== rsd-2 RSD-2 domain-containing protein, Caenorhabditis elegans ==

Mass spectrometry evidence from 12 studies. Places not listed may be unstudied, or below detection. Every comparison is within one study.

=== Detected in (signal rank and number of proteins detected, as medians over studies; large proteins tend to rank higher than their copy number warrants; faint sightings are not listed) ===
  embryo  #1100 of 1900 (1 study)
  young adult  #2700 of 5400 (1 study)
  whole animal  #2900 of 5000 (3 studies, 2100 to 3400)
  whole body  #3100 of 5100 (2 studies, 2900 to 3200)

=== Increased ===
  day 6 vs day 0, wild type, in insoluble protein aggregates from Caenorhabditis elegans: 1.8x (n=3)
  day 15 vs day 1 of adulthood, wild type, in whole adult C. elegans worms: 2x (n=4)

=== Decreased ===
  UV-B (60 mJ/cm2, 6 h) vs mock treatment, in whole L1 larvae of Caenorhabditis elegans (wild type N2): 1.7x (n=5)
  UV-B (60 mJ/cm2, 6 h) vs mock treatment, in whole L1 larvae of Caenorhabditis elegans lin-52(n771) mutants: 1.5x (n=5)

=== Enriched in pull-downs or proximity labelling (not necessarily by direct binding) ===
  Sip1 pull-down vs pre-immune serum control, at 37 °C, in antiserum co-immunoprecipitations from lysate of mixed-stage Caenorhabditis elegans worms: 3.8x (n=3)
  TurboID::NPP-14 pull-down vs TurboID::PIE-1 3'UTR control, in TurboID proximity-labelling pull-downs from adult Caenorhabditis elegans: 3.6x (n=3)